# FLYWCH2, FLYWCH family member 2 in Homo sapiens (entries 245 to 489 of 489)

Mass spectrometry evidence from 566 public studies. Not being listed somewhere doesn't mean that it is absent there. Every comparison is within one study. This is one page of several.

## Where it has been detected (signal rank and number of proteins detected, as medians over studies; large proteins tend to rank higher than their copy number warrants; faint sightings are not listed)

MCF10A cells | no. 3700 of 7200 (5 studies, 2100 to 4100)
AML cells | no. 3300 of 5700 (3 studies, 2900 to 3500)
THP-1 cells | no. 3500 of 6100 (7 studies, 2600 to 4100)
KM12L4a cells | no. 3300 of 5600 (1 study)
colorectal cancer organoids | no. 3500 of 6300 (2 studies, 3000 to 4000)
granulosa cells | no. 3400 of 5700 (1 study)
pancreas | no. 3500 of 6300 (2 studies, 2600 to 4400)
DAOY cells | no. 3700 of 7000 (1 study)
Flp-In 293 cells | no. 3900 of 7700 (1 study)
QBI-293 cells | no. 3700 of 7000 (1 study)
DLD-1 cells | no. 4300 of 9300 (2 studies, 3400 to 5200)
NT2-D1 cells | no. 3200 of 5000 (1 study)
cultured cancer cells | no. 4100 of 8300 (1 study)
A-498 cells | no. 3900 of 7400 (1 study)
HFFF-TERT fibroblasts (Homo sapiens with human cytomegalovirus) | no. 3900 of 7300 (1 study)
anterior lens capsule | no. 3400 of 5500 (1 study)
Calu-3 cells (Homo sapiens with Severe acute respiratory syndrome coronavirus 2) | no. 3900 of 7500 (2 studies, 3600 to 4300)
liver sinusoidal endothelial cells | no. 3800 of 6800 (1 study)
PEO1 cells | no. 3600 of 6300 (1 study)
THP-1 cells (Homo sapiens with Semliki Forest virus) | no. 3200 of 4900 (1 study)
fibroblasts (Homo sapiens with Human betaherpesvirus 5) | no. 3800 of 6900 (1 study)
glioblastoma cells | no. 4300 of 8700 (2 studies, 4100 to 4500)
KCNR cells | no. 4300 of 8700 (1 study)
iPSC-derived myoblasts | no. 3500 of 5700 (1 study)
right atrium | no. 3300 of 5200 (1 study)
embryoid bodies | no. 3200 of 4700 (1 study)
THP-1 macrophages | no. 3400 of 5500 (6 studies, 2000 to 3600)
VL-17A cells | no. 3600 of 6100 (1 study)
MOLM-13 cells | no. 3600 of 5800 (3 studies, 2600 to 4300)
AGS cells | no. 3400 of 5300 (3 studies, 2800 to 3900)
LS180 cells | no. 4900 of 11000 (1 study)
NALM-6 cells | no. 4200 of 8100 (1 study)
RPE1 cells | no. 3400 of 5100 (2 studies, 2900 to 3800)
MRC-5 cells | no. 3600 of 5900 (1 study)
urothelial cells | no. 4100 of 7500 (1 study)
testis | no. 3600 of 5700 (1 study)
UT-7 cells | no. 3600 of 5900 (1 study)
urothelial cells (Homo sapiens with BK polyomavirus) | no. 4100 of 7500 (1 study)
U-87 MG cells | no. 4200 of 7900 (2 studies, 3300 to 5200)
ML-2 cells | no. 3600 of 5800 (1 study)
VCaP cells | no. 4000 of 7100 (1 study)
Ewing sarcoma xenograft tumors (Homo sapiens with Mus musculus) | no. 3600 of 5600 (1 study)
foreskin fibroblasts | no. 3300 of 4800 (1 study)
skin organoid epidermis | no. 4000 of 7100 (1 study)
fibroblasts | no. 4000 of 7000 (2 studies, 3600 to 4500)
MDA-MB-468 cells | no. 4500 of 8800 (2 studies, 4000 to 5100)
HPAF-II cells | no. 3400 of 4900 (1 study)
monocyte-derived macrophages | no. 3900 of 6300 (2 studies, 3600 to 4100)
iPSC-derived macrophages | no. 4700 of 9100 (1 study)
H4 cells | no. 3500 of 5100 (1 study)
Huh7 cells (Homo sapiens with MERS coronavirus) | no. 4000 of 6900 (1 study)
OV231 cells | no. 4200 of 7200 (1 study)
BLM cells | no. 4300 of 7700 (1 study)
medulloblastoma | no. 4300 of 7700 (2 studies, 3300 to 5400)
pericytes (Homo sapiens with Severe acute respiratory syndrome coronavirus 2) | no. 4000 of 6500 (1 study)
JHOC-5 cells | no. 4100 of 6900 (2 studies, 3200 to 5000)
HFFF2 cells | no. 4100 of 6700 (1 study)
lung | no. 4300 of 7300 (4 studies, 2300 to 5100)
umbilical vein endothelial cells | no. 3700 of 5600 (2 studies, 3500 to 4000)
pericytes (Homo sapiens with Human immunodeficiency virus 1 with Severe acute respiratory syndrome coronavirus 2) | no. 4000 of 6500 (1 study)
ovarian clear cell carcinoma cells | no. 3900 of 6100 (1 study)
NCI-H292 cells | no. 3900 of 6000 (1 study)
iPSC-derived neurons | no. 4300 of 7400 (2 studies, 3100 to 5500)
H441 cells | no. 4400 of 7700 (2 studies, 4000 to 4800)
LNCaP cells | no. 4000 of 6300 (5 studies, 830 to 4300)
MRC-5 cells (Homo sapiens with Simian adenovirus Y25 with Severe acute respiratory syndrome coronavirus 2) | no. 3900 of 5900 (1 study)
brain | no. 4000 of 6300 (1 study)
RPMI-8226 cells | no. 4000 of 6200 (2 studies, 3100 to 4900)
HMC3 cells | no. 4600 of 8200 (1 study)
breast | no. 4000 of 5900 (1 study)
luminal progenitor cells | no. 3900 of 5800 (1 study)
synovial membrane | no. 4300 of 7000 (1 study)
Ishikawa cells | no. 4300 of 6800 (1 study)
JJN-3 cells | no. 4800 of 8400 (1 study)
HFFF2 cells (Homo sapiens with Human betaherpesvirus 5) | no. 4300 of 6800 (1 study)
Caco-2 cells | no. 4400 of 7100 (2 studies, 3800 to 5000)
hippocampal graft (Homo sapiens with Mus musculus) | no. 4600 of 7600 (1 study)
fibroblasts (Homo sapiens with Murine respirovirus) | no. 4500 of 7300 (1 study)
bone marrow mesenchymal stem cells | no. 4400 of 7100 (1 study)
cultured breast cell line | no. 4400 of 6900 (1 study)
SK-MEL-147 cells | no. 4700 of 8000 (1 study)
CD8+ CAR-T cells | no. 4300 of 6400 (1 study)
Huh7 cells (Homo sapiens with SARS coronavirus) | no. 4300 of 6500 (1 study)
melanoma | no. 4600 of 7300 (3 studies, 1600 to 4900)
iPSC-derived cardiomyocytes | no. 5600 of 11000 (1 study)
LNCaP AI cells | no. 4400 of 6700 (1 study)
GP2d cells | no. 4200 of 6200 (1 study)
SEM cells | no. 4900 of 8100 (1 study)
MEL202 R625G-DEG cells | no. 4800 of 7900 (1 study)
renal proximal tubular epithelial cells | no. 4700 of 7500 (1 study)
GSC456 glioblastoma stem cells | no. 4600 of 7000 (1 study)
COR-L24 cells | no. 5100 of 8500 (1 study)
ARPE-19 cells | no. 5000 of 8300 (1 study)
transplanted colon organoids | no. 4500 of 6700 (1 study)
kidney tubular epithelial cells | no. 5300 of 9200 (1 study)
NCI-H660 cells | no. 5400 of 9500 (1 study)
renal proximal tubular epithelial cells (Homo sapiens with BK polyomavirus) | no. 4900 of 7500 (1 study)
colon organoids | no. 4900 of 7500 (1 study)
KYSE-270 cells | no. 5100 of 8300 (1 study)
iPSC-derived neural cells | no. 5100 of 8300 (1 study)
T-REx-293 cells | no. 5400 of 8900 (1 study)
AsPC-1 cells | no. 4600 of 6700 (1 study)
SU.86.86 cells | no. 5100 of 7900 (1 study)
osteosarcoma cells | no. 4800 of 7100 (1 study)
293T cells | no. 5000 of 7600 (1 study)
iPSC-derived astrocytes (Homo sapiens with JC polyomavirus) | no. 5100 of 7600 (1 study)
293T cells (Homo sapiens with Severe acute respiratory syndrome coronavirus 2) | no. 5100 of 7600 (1 study)
osteoblasts | no. 4900 of 7100 (1 study)
giant cell tumor of bone cells | no. 4900 of 7000 (1 study)
WM239A cells | no. 4900 of 7100 (1 study)
D283 Med cells | no. 5800 of 9600 (1 study)
MAST109 cells | no. 5500 of 8700 (1 study)
iPSC-derived retinal pigment epithelium | no. 5200 of 7600 (1 study)
Caco-2 cells (Homo sapiens with Severe acute respiratory syndrome coronavirus 2) | no. 5100 of 7400 (1 study)
medulloblastoma tumor | no. 5500 of 8300 (1 study)

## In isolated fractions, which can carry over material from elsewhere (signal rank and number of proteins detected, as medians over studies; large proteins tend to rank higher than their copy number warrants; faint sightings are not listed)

UL3 cells, acid-soluble proteins | no. 65 of 340 (1 study)
MDA-MB-231 cells, perchloric acid-soluble fraction | no. 110 of 540 (1 study)
engineered vascular tissue, soluble extract | no. 2000 of 8100 (1 study)

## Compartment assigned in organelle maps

nucleus | NCI-H1568 cells, NCI-H2009 cells, Flp-In 293 cells, HEK293 cells

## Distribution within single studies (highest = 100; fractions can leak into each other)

haematopoietic and lymphoid cancer cell lines 100, prostate cancer cell lines 62, endometrium cancer cell lines 49, large intestine cancer cell lines 45, down to biliary tract cancer cell lines 12
LCC2 cells 100, MCF7 cells 89, HCC70 cells 71, HCC1569 cells 66, down to HCC1187 cells 37
MCF7 cells 100, T47D cells 81, MDA-MB-157 cells 78, HCC1419 cells 76, down to BT-20 cells 47
KG-1a cells 100, NB4 cells 92, PL-21 cells 91, SIG-M5 cells 81, down to HL-60 cells 25
KARPAS-45 cells 100, COG-LL-394h cells 93, COG-LL-317 cells 85, ALL-SIL cells 75, down to TANOUE cells 29
TT cells 100, COR-L24 cells 43, KYSE-270 cells 35, SU.86.86 cells 34
CAL-33 cells 100, HEK293T cells 83, Jurkat cells 76, SK-N-AS cells 45
SNU-182 cells 100, PLC/PRF/5 cells 76, PH5CH hepatocytes 73, HLF cells 72, down to HuH-1 cells 5
MCF7 cells 100, Jurkat cells 53, A431 cells 45, NCI-H2030 cells 43, down to SK-MEL-2 cells 11
MIA PaCa-2 cells 100, PANC-1 cells 80, SW1990 cells 76, AsPC-1 cells 16, down to Panc 10.05 cells 3
SNU-182 cells 100, PLC/PRF/5 cells 76, PH5CH cells 73, HLF cells 72, down to HuH-1 cells 5
SK-OV-3 cells 100, OVSAHO cells 58, IGROV1 cells 57, A2780 cells 52, down to NIH:OVCAR-3 cells 16
MOLM-16 cells 100, NOMO-1 cells 91, K562 cells 47

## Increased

human 22Rv1 prostate cancer cells vs human RWPE-1 benign prostate epithelial cells; 22Rv1 prostate cancer cells vs benign RWPE-1 cells, both in MEM: 2.2× (n=3)
human A375 melanoma cells; vemurafenib (24 h) vs untreated: 1.7× (n=3)
human A549 lung adenocarcinoma cells pre-treated with interferon alpha; RTCB knockout vs non-targeting control, both pre-treated with interferon alpha: quantified only in RTCB KO (n=4)
human acute myeloid leukaemia cells; TGS1 knockdown vs control shRNA: 1.5× (n=3)
surgically resected breast tissue from patients with triple-negative breast cancer; triple-negative breast tumor vs matched adjacent non-tumor tissue: 1.5× (n=9)
human BT-549 breast cancer cells vs human MCF-10A breast epithelial cells; BT-549 triple-negative breast cancer cells vs non-tumorigenic MCF-10A cells: 1.9× (n=9)
human neural stem cells differentiated in culture for 14 days vs human neural stem cells in culture; 14 days of differentiation (PBS) vs undifferentiated: 1.7× (n=3)
embryoid bodies differentiated from human hi12 iPSCs vs human hi12 induced pluripotent stem cells; embryoid bodies vs iPSCs: 1.5× (n=3)
embryoid bodies differentiated from human H9 embryonic stem cells vs human H9 embryonic stem cells; embryoid body differentiation vs undifferentiated stem cells: 1.4× (n=3)
human EW-7 Ewing sarcoma cells with doxycycline-inducible EWSR1-FLI1 shRNA; doxycycline-induced EWSR1-FLI1 knockdown vs untreated: 1.6× (n=3)
patient-derived GNS166 glioma stem cells cultured as adherent neural stem cell cultures; 5 µM FRB44 vs untreated: 1.9× (n=4)
patient-derived GNS166 glioma stem cells cultured as adherent neural stem cell cultures; 5 µM FRB56 vs untreated: 2.1× (n=4)
human HEK293 cells; MRPS27 knockout vs wild type: 1.7× (n=4)
hepatic progenitor cells (day 9 of differentiation) derived from human embryonic stem cells; HNF4A DNA-binding domain deletion vs wild type, at day 9: 1.7× (n=4)
hepatic progenitor cells (day 9 of differentiation) derived from human embryonic stem cells; HNF4A SUMO consensus motif mutant (K365R, D367A) vs wild type, at day 9: 1.8× (n=4)
human HT-1080 fibrosarcoma cells; elesclomol with CuCl2 vs vehicle (DMSO): 1.8× (n=3)
human HT29 colorectal cancer cells; PHD2 and GSTP1 double knockout vs control: 1.7× (n=3)
induced hepatocytes differentiated from human iPSCs in culture vs human induced pluripotent stem cells; induced hepatocytes vs iPSCs, both control: 2.4× (n=5)
H9 human embryonic stem cells differentiating into induced neurons by NGN2 induction; day 4 vs day 0 of neuronal differentiation: 1.4× (n=2)
H9 human embryonic stem cells differentiating into induced neurons by NGN2 induction; day 6 vs day 0 of neuronal differentiation: 2.2× (n=2)
H9 human embryonic stem cells differentiating into induced neurons by NGN2 induction; day 8 vs day 0 of neuronal differentiation: 3× (n=2)
H9 human embryonic stem cells differentiating into induced neurons by NGN2 induction; day 10 vs day 0 of neuronal differentiation: 3.9× (n=2)
H9 human embryonic stem cells differentiating into induced neurons by NGN2 induction; day 12 vs day 0 of neuronal differentiation: 3.8× (n=2)
human iPSC-derived cells carrying doxycycline-inducible NGN2, cultured feeder-free; day 7 of neuronal induction vs undifferentiated iPSCs: 2.4× (n=3)
human iPSC-derived cells carrying doxycycline-inducible NGN2, cultured feeder-free; day 14 of neuronal induction vs undifferentiated iPSCs: 1.6× (n=3)
human induced pluripotent stem cells differentiated into keratinocytes in culture; passage 0 vs day 17 of differentiation: 13× (n=5)
human KOLF2.1J iPSCs differentiated into neurons in culture; day 3 of neuronal differentiation vs undifferentiated iPSCs: 1.5× (n=5)
human KOLF2.1J iPSCs differentiated into neurons in culture; day 7 of neuronal differentiation vs undifferentiated iPSCs: 1.6× (n=5)
human KOLF2.1J iPSCs differentiated into neurons in culture; day 10 of neuronal differentiation vs undifferentiated iPSCs: 2.7× (n=5)
human KOLF2.1J iPSCs differentiated into neurons in culture; day 14 of neuronal differentiation vs undifferentiated iPSCs: 2.3× (n=5)
human KOLF2.1J iPSCs differentiated into neurons in culture; day 21 of neuronal differentiation vs undifferentiated iPSCs: 1.7× (n=5)
human Ff-I01 iPSCs differentiated into hepatocyte-like cells in 2D culture; day 4 of differentiation vs day 0 iPSCs: 1.5× (n=2)
human LNCaP prostate cancer cells vs human RWPE-1 benign prostate epithelial cells; LNCaP prostate cancer cells vs benign RWPE-1 cells, both in MEM: 3.3× (n=3)
human LUHMES cells differentiated towards neurons in culture; day 15 of differentiation vs day 0, wild type: 1.9× (n=3)
human MDA-MB-231 breast cancer cells; CD44 siRNA knockdown vs control: 1.4× (n=3)
human MHH-ES-1 Ewing sarcoma cells with doxycycline-inducible EWSR1-FLI1 shRNA; doxycycline-induced EWSR1-FLI1 knockdown vs untreated: 2.3× (n=3)
monocyte-derived myeloid cells from healthy human blood donors; CAF-induced MDSC vs immature dendritic cells: quantified only in CAF-induced MDSC (n=3)
human primary myoblasts from quadriceps muscle; Zika virus Pf13 (48 h) vs mock-infected: quantified only in Pf13 48 h (n=3)
human high-grade serous ovarian cancer cells; MEK inhibitor (72 h) vs DMSO: 1.7× (n=3)
human PaTu-8902 pancreatic cancer cells; 5 uM brequinar (7 days) vs DMSO: 1.3× (n=3)
human SH-SY5Y neuroblastoma cells; differentiated vs undifferentiated, wild type: 1.6× (n=3)
formalin-fixed paraffin-embedded soft tissue sarcoma tumours from patients; synovial sarcoma vs undifferentiated pleomorphic sarcoma: 2× (n=8)
human WaGa Merkel cell carcinoma cells; TA shRNA knockdown vs no knockdown, both with doxycycline for 9 days: 1.8× (n=3)

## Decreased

human A375 melanoma cells; CR-1-31-B (10 nM, 36 h) vs DMSO: 2.3× (n=4)
BRAF-inhibitor-resistant human A375R melanoma cells selected with PLX4032; CR-1-31-B (10 nM, 36 h) vs DMSO: 1.8× (n=4)
human A549 cells; influenza A virus infection (18 h) vs mock: 2.1× (n=3)
human A549 lung carcinoma cells; PRDX6 knockdown vs control siRNA: 1.8× (n=3)
primary B cells isolated from human peripheral blood and cultured; EBV infection (2 days) vs uninfected: 1.7× (n=3)
primary B cells isolated from human peripheral blood and cultured; EBV infection (4 days) vs uninfected: 2.3× (n=3)
primary B cells isolated from human peripheral blood and cultured; EBV infection (7 days) vs uninfected: 2.1× (n=3)
primary B cells isolated from human peripheral blood and cultured; EBV infection (14 days) vs uninfected: 1.9× (n=3)
primary B cells isolated from human peripheral blood and cultured; EBV infection (28 days) vs uninfected: 2× (n=3)
human CHLA-25 Ewing sarcoma cells with doxycycline-inducible EWSR1-ERG shRNA; doxycycline-induced EWSR1-ERG knockdown vs untreated: 2.6× (n=3)
10-week cortical organoids differentiated from human induced pluripotent stem cells vs human induced pluripotent stem cells (UCLiOO017-A-1 line); cortical organoids (IDMA medium) vs undifferentiated iPSCs: 1.8× (n=3)
human DLD-1 colon cancer cells; 20 µM berberine vs DMSO control: 2× (n=3, technical repeats)
pan-cytokeratin-positive keratinocytes laser-microdissected from FFPE skin biopsies of people; toxic epidermal necrolysis vs healthy skin: 1.6× (n=5)
human EW-3 Ewing sarcoma cells with doxycycline-inducible EWSR1-ERG shRNA; doxycycline-induced EWSR1-ERG knockdown vs untreated: 2× (n=3)
human HaCaT keratinocyte cell pellets; TNF-α vs vehicle control: 1.9× (n=5)
human HCT116 colorectal cancer cells; BRG1 knockout after 8 months vs early time point: 1.5× (n=2)
human HEK293T cells; ATP5PD knockout vs wild type: 1.9× (n=3)
human HEK293T cells; MG132 vs DMSO in complete medium: 1.7× (n=4)
human HEK293T cells; MG132 vs DMSO in cysteine-free medium: 1.9× (n=4)
human HMC3 microglial cells; narciclasine (24 h) vs DMSO: 1.9× (n=3)
human HMC3 microglial cells; Torin2 (24 h) vs DMSO: 1.9× (n=3)
day-12 induced neurons derived from human H9 embryonic stem cells; FAM134A/B/C, TEX264 and CCPG1 quintuple knockout vs wild type: 1.3× (n=3)
day-12 induced neurons derived from human H9 embryonic stem cells; ATG12 knockout vs wild type: 1.4× (n=3)
human Ff-I01 iPSCs differentiated into hepatocyte-like cells in 2D culture; day 11 of differentiation vs day 0 iPSCs: 1.4× (n=3)
human Ff-I01 iPSCs differentiated into hepatocyte-like cells in 2D culture; day 13 of differentiation vs day 0 iPSCs: 1.9× (n=3)
human Ff-I01 iPSCs differentiated into hepatocyte-like cells in 2D culture; day 17 of differentiation vs day 0 iPSCs: 5.5× (n=2)
human Ff-I01 iPSCs differentiated into hepatocyte-like cells in 2D culture; day 21 of differentiation vs day 0 iPSCs: 3.2× (n=3)
human K029A melanoma cells; chronic BRAF-inhibitor resistant vs parental, both DMSO-treated: 1.5× (n=3)
immortalized human KM155C25 skeletal muscle satellite cells; differentiation day 4 (96 h) vs proliferating myoblasts (day -1): 1.4× (n=3)
human MCF-7 breast cancer cells FACS-sorted from 3D spheroids; co-culture with neural progenitor cells vs spheroids alone: 3.9× (n=4)
pancreatic cells differentiated in vitro from human embryonic stem cell line HUES8; day 59 duct-like organoids vs day 13 pancreatic progenitors: 1.4× (n=3)
in vitro differentiated human SGBS adipocytes; 10 µM TBBPA vs DMSO (8 days): 2.6× (n=4)
in vitro differentiated human SGBS adipocytes; 10 µM TCBPA vs DMSO (8 days): 2× (n=4)
intact dorsal forebrain-enriched telencephalic organoids grown from human H9 embryonic stem cells; day 60 vs day 40: 1.4× (n=3)
PMA-differentiated human THP-1 macrophages; MVA infection (12 h) vs mock-infected (12 h): 1.4× (n=2)
PMA-differentiated human THP-1 macrophages; MVA infection with cytosine arabinoside (12 h) vs mock-infected (12 h): 1.4× (n=2)
human U251 glioblastoma cells under continuous temozolomide treatment; temozolomide for 21 days vs untreated: 1.6× (n=5)
urothelial bladder cancer tissue from patients; stage T2-T3 grade 3 vs stage Ta grade 1 tumours: 2.7× (n=6)

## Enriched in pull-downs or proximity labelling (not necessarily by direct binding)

RIME pull-downs from human 42D enzalutamide-resistant prostate cancer cells; ARNTL pull-down vs IgG, enzalutamide-resistant 42D cells: 2.5× (n=4)
streptavidin pull-downs from human HCT116 cells; base-edited endogenous p53-BirA* fusion vs uncut T2A-BirA* cells (no guide RNA): quantified only in p53-BirA* fusion (n=3)
streptavidin pull-downs from human HEK293 cells; EHMT2-BirA*Flag pull-down vs BirA*Flag alone: 4.1× (n=3)
streptavidin pull-downs from human HEK293 cells; BirA*Flag-tLT330 pull-down vs BirA*Flag alone: 3.9× (n=3)
GlcNAz click-chemistry pull-downs from human HEK293T cells; GlcNAz labeling vs no GlcNAz: 7.5× (n=3)
anti-His pull-downs from human HEK293T Flp-In T-REx cells after DSP cross-linking and digitonin lysis; AFG3L2 E408Q-His pull-down vs cells without His-tagged bait: 2.4× (n=4)
RIME pull-downs from human LNCaP prostate cancer cells; ARNTL pull-down vs IgG, cells treated with enzalutamide for 48 h: 2× (n=4)
RIME pull-downs from human MCF7 cells; anti-ER pull-down vs rabbit IgG, both DMSO-treated: quantified only in ER DMSO (n=4)
RIME pull-downs from human MCF7 cells; anti-ER pull-down vs rabbit IgG, both Nutlin-treated: 2.6× (n=4)
neutravidin pull-downs of biotinylated proteins from human NB4 cells expressing BirA ligase; C/EBPα p42-BirA vs BirA alone: 2.9× (n=8)
anti-FLAG pull-downs from human SW620 colon cancer cells; Flag-Tet2CD pull-down vs empty vector pull-down: quantified only in SW620 Tet2CD (n=3, technical repeats)
anti-GFP pull-downs from human U2OS cells; GFP-VPS4a pull-down vs GFP control pull-down: quantified only in VPS4a bait (n=3)

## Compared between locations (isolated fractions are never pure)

Homo sapiens culture medium; CAF secretome vs colorectal cancer cell secretome: 1.5× higher (n=9)
human neural stem cells; nucleus vs cytosol: 1.9× lower (n=4)
Homo sapiens; hSYN1::dTomato+ neurons vs SOX2::EGFP+ progenitors at day 60: 1.3× lower (n=3)
Homo sapiens; PC3 vs 22RV1 cells, both vehicle controls in full medium: 3.2× lower (n=2)

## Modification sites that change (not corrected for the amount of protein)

K138 acetylation (Q96CP2): human JJN3 multiple myeloma cells; KANSL2 knockout vs wild type: 1.6× lower (n=4)
S21 phosphorylation (Q96CP2): human BL-2 Burkitt lymphoma cells; 30 min anti-IgM stimulation vs unstimulated, both with DMSO solvent: 1.3× lower (n=2)
S21 phosphorylation (Q96CP2): human NCI-H358 lung cancer cells; MRTX1257 (24 h) vs DMSO: 1.3× lower (n=4)
S21 phosphorylation (Q96CP2): human MIA PaCa-2 pancreatic cancer cells; MRTX1257 (24 h) vs DMSO: 1.6× lower (n=4)
S21 phosphorylation (Q96CP2): human PANC-1 pancreatic carcinoma cells; vvDD-IL2 vaccinia virus infection vs mock: 1.5× lower (n=4)
S21 phosphorylation (Q96CP2): human retinal pigment epithelial cells; USP7 inhibitor (2 h) vs untreated: 1.5× lower (n=3)
S21 phosphorylation (Q96CP2): human retinal pigment epithelial cells; USP7 inhibitor (4 h) vs untreated: 1.8× lower (n=2)
S21 phosphorylation (Q96CP2): human retinal pigment epithelial cells; okadaic acid vs untreated: 1.3× lower (n=3)
S21 phosphorylation (Q96CP2): human RPE-1 retinal pigment epithelial cells; DYRK1A(WT)-SFB overexpression vs parental: 2.1× lower (n=4)
S21 phosphorylation (Q96CP2): human RPE-1 retinal pigment epithelial cells; kinase-dead DYRK1A(K188R)-SFB vs wild-type DYRK1A-SFB overexpression: 1.8× higher (n=4)
S21 phosphorylation (Q96CP2): human pluripotent stem cells differentiating into cerebral organoids; 8 days vs 0 min of differentiation: 1.4× higher (n=4)
S21 phosphorylation (Q96CP2): human SW-480 colorectal adenocarcinoma cells; LB-100 (4 µM, 12 h) vs untreated: 1.7× higher (n=4)
S21 phosphorylation (Q96CP2): human T24 bladder cancer cells; hypoxia and glucose deprivation vs normoxia and glucose-replete: 1.8× lower (n=3)
S21 phosphorylation (Q96CP2): human U2OS osteosarcoma cells; ionizing irradiation vs untreated, urea lysis: 1.7× higher (n=3)
S21 phosphorylation (Q96CP2): human U2OS osteosarcoma cells; ionizing irradiation vs untreated, RNA-Bee lysis: 2× higher (n=3)
S67 phosphorylation (Q96CP2): human ML-1 cells; 10% serum (10 min) vs untreated: 10× higher (n=4)